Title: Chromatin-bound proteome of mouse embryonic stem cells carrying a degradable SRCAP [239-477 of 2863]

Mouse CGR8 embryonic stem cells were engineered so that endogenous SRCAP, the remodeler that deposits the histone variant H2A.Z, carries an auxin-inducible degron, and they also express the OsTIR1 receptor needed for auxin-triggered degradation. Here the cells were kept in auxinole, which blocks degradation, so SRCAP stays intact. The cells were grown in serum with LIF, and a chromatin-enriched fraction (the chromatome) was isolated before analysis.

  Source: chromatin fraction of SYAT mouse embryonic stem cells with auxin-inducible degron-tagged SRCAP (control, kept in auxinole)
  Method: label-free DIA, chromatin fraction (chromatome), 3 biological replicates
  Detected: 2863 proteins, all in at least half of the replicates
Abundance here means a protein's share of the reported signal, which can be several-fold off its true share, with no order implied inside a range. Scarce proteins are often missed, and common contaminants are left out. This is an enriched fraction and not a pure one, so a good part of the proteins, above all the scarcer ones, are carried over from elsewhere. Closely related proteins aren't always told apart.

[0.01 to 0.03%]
  2310022A10Rik – RIKEN cDNA 2310022A10 gene
  Abt1 – Activator of basal transcription 1
  Adnp – Activity-dependent neuroprotector homeobox protein
  Aen – Apoptosis-enhancing nuclease
  Aff4 – AF4/FMR2 family member 4
  Arid5b – AT-rich interactive domain-containing protein 5B
  Atrx – Transcriptional regulator ATRX
  Bms1 – BMS1 homolog, ribosome assembly protein (Yeast)
  Bptf – Bromodomain PHD finger transcription factor
  Brd2 – Bromodomain-containing protein 2
  Brix1 – Ribosome biogenesis protein BRX1 homolog
  Bysl – Bystin
  Caprin1 – Caprin-1
  Cbx3 – Chromobox protein homolog 3
  Ccar1 – Cell division cycle and apoptosis regulator protein 1
  Ccdc137 – Coiled-coil domain-containing protein 137
  Ccdc86 – Coiled-coil domain-containing protein 86
  Cdca5 – Sororin
  Cdca8 – Borealin
  Cdk11b – Cyclin-dependent kinase 11B
  Celf1 – CUGBP Elav-like family member 1
  Cenpc – Centromere protein C
  Champ1 – Chromosome alignment-maintaining phosphoprotein 1
  Coil – Coilin
  Cpsf4 – Cleavage and polyadenylation specificity factor subunit 4
  Cpsf6 – Cleavage and polyadenylation specificity factor subunit 6
  Cstf2 – Cleavage stimulation factor subunit 2
  Cstf3 – Cleavage stimulation factor subunit 3
  Dazap1 – DAZ-associated protein 1
  Dcaf13 – DDB1- and CUL4-associated factor 13
  Ddx10 – Probable ATP-dependent RNA helicase DDX10
  Ddx24 – ATP-dependent RNA helicase DDX24
  Ddx31 – ATP-dependent DNA helicase DDX31
  Ddx46 – Probable ATP-dependent RNA helicase DDX46
  Ddx51 – ATP-dependent RNA helicase DDX51
  Ddx52 – Probable ATP-dependent RNA helicase DDX52
  Dhx37 – DEAH (Asp-Glu-Ala-His) box polypeptide 37
  Dhx8 – ATP-dependent RNA helicase DHX8
  Dnmt1 – DNA (cytosine-5)-methyltransferase 1
  Dpf2 – Zinc finger protein ubi-d4
  Dppa2 – Developmental pluripotency-associated protein 2
  Dppa4 – Developmental pluripotency-associated protein 4
  Emg1 – Ribosomal RNA small subunit methyltransferase NEP1
  Exosc10 – Exosome complex component 10
  Fcf1 – rRNA-processing protein FCF1 homolog
  Fsaf1 – 40S small subunit processome assembly factor 1
  Fubp3 – Far upstream element (FUSE)-binding protein 3
  Fyttd1 – UAP56-interacting factor
  G3bp1 – Ras GTPase-activating protein-binding protein 1
  G3bp2 – Ras GTPase-activating protein-binding protein 2
  Gapdh – Glyceraldehyde-3-phosphate dehydrogenase
  Glyr1 – Cytokine-like nuclear factor N-PAC
  Gnl2 – Nucleolar GTP-binding protein 2
  Gpatch4 – G patch domain-containing protein 4
  H1-0 – Histone H1.0
  H1-6 – Histone H1t
  H2ac20/Hist2h2aa1 – Histone H2A type 2-C
  H2bu2 – H2B.U histone 2
  Hcfc1 – Host cell factor 1
  Heatr1 – HEAT repeat-containing protein 1
  Hmga1 – High mobility group protein HMG-I/HMG-Y
  Hnrnpa0 – Heterogeneous nuclear ribonucleoprotein A0
  Hnrnpf – Heterogeneous nuclear ribonucleoprotein F
  Hnrnph1 – Heterogeneous nuclear ribonucleoprotein H
  Hnrnpul2 – Heterogeneous nuclear ribonucleoprotein U-like protein 2
  Hp1bp3 – Heterochromatin protein 1-binding protein 3
  Hsp90ab1 – Heat shock protein HSP 90-beta
  Imp4 – U3 small nucleolar ribonucleoprotein protein IMP4
  Isg20l2 – Interferon-stimulated 20 kDa exonuclease-like 2
  Jade1 – Protein Jade-1
  Kif20b – Kinesin-like protein KIF20B
  Kmt2b – Histone-lysine N-methyltransferase 2B
  Knop1 – Lysine-rich nucleolar protein 1
  Kpna2 – Importin subunit alpha-1
  Kri1 – Protein KRI1 homolog
  Lin28a – Protein lin-28 homolog A
  Llph – Protein LLP homolog
  Lmnb2 – Lamin-B2
  Luc7l – Putative RNA-binding protein Luc7-like 1
  Luc7l2 – Putative RNA-binding protein Luc7-like 2
  Macroh2a2 – Core histone macro-H2A.2
  Mak16 – Protein MAK16 homolog
  Mcm3 – DNA replication licensing factor MCM3
  Mdc1 – Mediator of DNA damage checkpoint protein 1
  Mga – MAX gene-associated protein
  Morf4l2 – Mortality factor 4-like protein 2
  Mphosph10 – U3 small nucleolar ribonucleoprotein protein MPP10
  Mphosph8 – M-phase phosphoprotein 8
  Mrpl44 – Large ribosomal subunit protein mL44
  Msh6 – DNA mismatch repair protein Msh6
  Mta2 – Metastasis-associated protein MTA2
  Mtdh – Protein LYRIC
  Myh9 – Myosin-9
  Nacc1 – Nucleus accumbens-associated protein 1
  Ncoa5 – Nuclear receptor coactivator 5
  Nhp2 – H/ACA ribonucleoprotein complex subunit 2
  Nkap – NF-kappa-B-activating protein
  Noc2l – Nucleolar complex protein 2 homolog
  Nol12 – Nucleolar protein 12
  Nol7 – U3 small nucleolar RNA-associated protein NOL7
  Nop16 – Nucleolar protein 16
  Nop9 – Nucleolar protein 9
  Nsun2 – RNA cytosine C(5)-methyltransferase NSUN2
  Nup214 – Nuclear pore complex protein Nup214
  Nup35 – Nucleoporin NUP35
  Nup93 – Nuclear pore complex protein Nup93
  Nup98 – Nuclear pore complex protein Nup98-Nup96
  Nvl – Nuclear valosin-containing protein-like
  Nxf1 – Nuclear RNA export factor 1
  Orc1 – Origin recognition complex subunit 1
  Pabpc1 – Polyadenylate-binding protein 1
  Pbrm1 – Protein polybromo-1
  Pds5b – Sister chromatid cohesion protein PDS5 homolog B
  Pes1 – Pescadillo homolog
  Phf3 – PHD finger protein 3
  Phip – PH-interacting protein
  Plec – Plectin
  Plk1 – Serine/threonine-protein kinase PLK1
  Plrg1 – Pleiotropic regulator 1
  Pml – Protein PML
  Pnn – Pinin
  Polr2a – DNA-directed RNA polymerase II subunit RPB1
  Polr2b – DNA-directed RNA polymerase II subunit RPB2
  Pom121 – Nuclear envelope pore membrane protein POM 121
  Pop1 – Processing of precursor 1, ribonuclease P/MRP family, (S. cerevisiae)
  Ppig – Peptidyl-prolyl cis-trans isomerase G
  Ppp1r10 – Serine/threonine-protein phosphatase 1 regulatory subunit 10
  Pqbp1 – Polyglutamine-binding protein 1
  Prp4k – Serine/threonine-protein kinase PRP4 homolog
  Prpf3 – U4/U6 small nuclear ribonucleoprotein Prp3
  Prpf31 – U4/U6 small nuclear ribonucleoprotein Prp31
  Pwp2 – Periodic tryptophan protein 2 homolog
  Racgap1 – Rac GTPase-activating protein 1
  Rad21 – Double-strand-break repair protein rad21 homolog
  Raver1 – Ribonucleoprotein PTB-binding 1
  Rbbp7 – Histone-binding protein RBBP7
  Rbm10 – RNA-binding protein 10
  Rbm15 – RNA-binding protein 15
  Rbm19 – Probable RNA-binding protein 19
  Rbm26 – RNA-binding protein 26
  Rbm27 – RNA-binding protein 27
  Rbm7 – RNA-binding protein 7
  Rbpms – RNA-binding protein with multiple splicing
  Rcc1 – Regulator of chromosome condensation
  Rcc2 – Protein RCC2
  Rexo4 – RNA exonuclease 4
  Rfc1 – Replication factor C subunit 1
  Rpl10 – Large ribosomal subunit protein uL16
  Rpl11 – Large ribosomal subunit protein uL5
  Rpl18a – Large ribosomal subunit protein eL20
  Rpl29 – Large ribosomal subunit protein eL29
  Rpl32 – Large ribosomal subunit protein eL32
  Rpl34 – Large ribosomal subunit protein eL34
  Rpl37a – Large ribosomal subunit protein eL43
  Rpl7l1 – Large ribosomal subunit protein uL30-like 1
  Rps10 – Small ribosomal subunit protein eS10
  Rps11 – Small ribosomal subunit protein uS17
  Rps12 – Small ribosomal subunit protein eS12
  Rps15a – Small ribosomal subunit protein uS8
  Rps18 – Small ribosomal subunit protein uS13
  Rps19 – Small ribosomal subunit protein eS19
  Rps19bp1 – Active regulator of SIRT1
  Rps2 – Small ribosomal subunit protein uS5
  Rps24 – Small ribosomal subunit protein eS24
  Rps25 – Small ribosomal subunit protein eS25
  Rps27l – Small ribosomal subunit protein eS27-like
  Rps3 – Small ribosomal subunit protein uS3
  Rps7 – Small ribosomal subunit protein eS7
  Rps9 – Small ribosomal subunit protein uS4
  Rrp36 – Ribosomal RNA processing protein 36 homolog
  Rrp7a – Ribosomal RNA-processing protein 7 homolog A
  Rrp9 – U3 small nucleolar RNA-interacting protein 2
  Rsf1 – Remodeling and spacing factor 1
  Rsl24d1 – Probable ribosome biogenesis protein RLP24
  Safb2 – Scaffold attachment factor B2
  Sart1 – U4/U6.U5 tri-snRNP-associated protein 1
  Scaf1 – Splicing factor, arginine/serine-rich 19
  Scaf4 – SR-related and CTD-associated factor 4
  Sdad1 – Protein SDA1 homolog
  Sf3a3 – Splicing factor 3A subunit 3
  Sf3b3 – Splicing factor 3B subunit 3
  Sfswap – Splicing factor, suppressor of white-apricot homolog
  Smarca4 – SWI/SNF-related matrix-associated actin-dependent regulator of chromatin subfamily A member 4
  Smc1a – Structural maintenance of chromosomes protein 1A
  Smc3 – Structural maintenance of chromosomes protein 3
  Snrnp200 – U5 small nuclear ribonucleoprotein 200 kDa helicase
  Snrnp27 – U4/U6.U5 small nuclear ribonucleoprotein 27 kDa protein
  Snrpa1 – U2 small nuclear ribonucleoprotein A'
  Snrpd2 – Small nuclear ribonucleoprotein Sm D2
  Spen – Msx2-interacting protein
  Srcap – Snf2-related CREBBP activator protein
  Srfbp1 – Serum response factor-binding protein 1
  Srrm1 – Serine/arginine repetitive matrix protein 1
  Srrt – Serrate RNA effector molecule homolog
  Srsf10 – Serine/arginine-rich splicing factor 10
  Ssb – Lupus La protein homolog
  Sumo1 – Small ubiquitin-related modifier 1
  Supt16h – FACT complex subunit SPT16
  Supt6h – Transcription elongation factor SPT6
  Tardbp – TAR DNA-binding protein 43
  Tcerg1 – Transcription elongation regulator 1
  Tet1 – Methylcytosine dioxygenase TET1
  Thoc1 – THO complex subunit 1
  Thoc2 – THO complex subunit 2
  Tmem209 – Transmembrane protein 209
  Tp53bp1 – TP53-binding protein 1
  Trip12 – E3 ubiquitin-protein ligase TRIP12
  Trir – Telomerase RNA component interacting RNase
  Trrap – Transformation/transcription domain-associated protein
  Ttn – Titin
  Tubb5 – Tubulin beta-5 chain
  U2af2 – Splicing factor U2AF 65 kDa subunit
  U2surp – U2 snRNP-associated SURP motif-containing protein
  Ubtf – Nucleolar transcription factor 1
  Uhrf1 – E3 ubiquitin-protein ligase UHRF1
  Usp36 – Ubiquitin carboxyl-terminal hydrolase 36
  Utf1 – Undifferentiated embryonic cell transcription factor 1
  Utp11 – Probable U3 small nucleolar RNA-associated protein 11
  Wdr33 – pre-mRNA 3' end processing protein WDR33
  Wdr36 – WD repeat domain 36
  Wdr43 – WD repeat-containing protein 43
  Wiz – Protein Wiz
  Xrn2 – 5'-3' exoribonuclease 2
  Ybx1 – Y-box-binding protein 1
  Ylpm1 – YLP motif-containing protein 1
  Ythdc1 – YTH domain-containing protein 1
  Zc3h13 – Zinc finger CCCH domain-containing protein 13
  Zc3h18 – Zinc finger CCCH domain-containing protein 18
  Zc3hc1 – Zinc finger C3HC-type protein 1
  Zcchc8 – Zinc finger CCHC domain-containing protein 8
  Zfr – Zinc finger RNA-binding protein
  Zfx – Zinc finger X-chromosomal protein
  Zmym4 – Zinc finger MYM-type protein 4
  Znf207 – BUB3-interacting and GLEBS motif-containing protein ZNF207
  Znf219 – Zinc finger protein 219
  Znf462 – Zinc finger protein 462
  Znf512 – Zinc finger protein 512
  Znf593 – Zinc finger protein 593
  Zranb2 – Zinc finger Ran-binding domain-containing protein 2